Gallus gallus USP4 – Ubiquitin carboxyl-terminal hydrolase [F1NE88]

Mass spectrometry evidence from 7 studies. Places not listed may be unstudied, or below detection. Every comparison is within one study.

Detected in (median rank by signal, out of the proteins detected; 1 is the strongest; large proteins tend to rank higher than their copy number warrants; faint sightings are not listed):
- bursa of Fabricius (Gallus gallus with Reticuloendotheliosis virus)	no. 930 of 5600 (1 study)
- DT40 cells	no. 1300 of 5100 (2 studies, 990 to 1500)
- midbrain	no. 1400 of 5800 (1 study)
- liver	no. 2700 of 5300 (1 study)
- brain	no. 3200 of 6300 (1 study)

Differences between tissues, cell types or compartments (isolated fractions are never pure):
- migrasomes (collagen) vs cell body — Gallus gallus embryo cells — 1.4× lower (n=3)
- migrasomes (trypsin) vs cell body — Gallus gallus embryo cells — 1.4× lower (n=2)